Title: Rattus norvegicus Frmd8 FERM domain-containing protein 8 [Q5U2R3]

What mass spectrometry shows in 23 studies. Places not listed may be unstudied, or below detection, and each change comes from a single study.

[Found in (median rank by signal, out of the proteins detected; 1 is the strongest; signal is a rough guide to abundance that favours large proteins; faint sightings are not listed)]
PC12 cells [#1300 of 1900 (1 study)]
oligodendrocyte precursor cells [#1800 of 3400 (1 study)]
NR8383 cells [#2600 of 6000 (1 study)]
lung [#2600 of 5100 (3 studies, 1900 to 3000)]
INS-1E cells [#3700 of 10000 (1 study)]
glomerulus [#3000 of 6200 (1 study)]
hippocampus [#3400 of 7300 (2 studies, 1900 to 4800)]
cerebellum molecular layer [#2900 of 5100 (1 study)]
bone marrow mesenchymal stromal cells [#3800 of 7300 (1 study)]
cerebellar white matter [#3100 of 4900 (1 study)]
kidney [#4000 of 7600 (2 studies, 3300 to 4600)]
heart [#3900 of 6700 (1 study)]
spinal cord [#3800 of 6200 (3 studies, 3300 to 4000)]
kidney tubules [#3800 of 5900 (1 study)]
frontal cortex [#4100 of 6700 (1 study)]

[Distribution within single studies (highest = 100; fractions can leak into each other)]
fractions of INS-1E cells: membranes 100, whole 75, cytoplasm 54, nucleus 50

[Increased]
angiotumoroid (tumor cells plus microvascular fragments) vs tumor cell spheroid [angiotumoroids of primary rat breast tumor cells co-cultured with adipose-derived microvascular fragments in low-attachment culture vs spheroids of primary rat breast tumor cells grown in low-attachment culture]: 1.7-fold (n=4)
Tbx18 transduction vs GFP transduction [neonatal rat ventricular myocytes in culture]: 1.4-fold (n=5)

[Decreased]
thapsigargin 200 nM (16 h) vs untreated [rat INS-1E insulinoma cells]: 1.7-fold (n=2)
thapsigargin 200 nM (24 h) vs untreated [rat INS-1E insulinoma cells]: 1.7-fold (n=2)
bronchopulmonary dysplasia model with vehicle vs sham [lungs of neonatal rats]: quantified only in Sham (n=6)

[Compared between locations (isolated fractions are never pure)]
cytoplasm vs total lysate [Rattus norvegicus INS-1E cells]: 1.8-fold lower (n=3)
nucleus vs total lysate [Rattus norvegicus INS-1E cells]: 1.6-fold lower (n=3)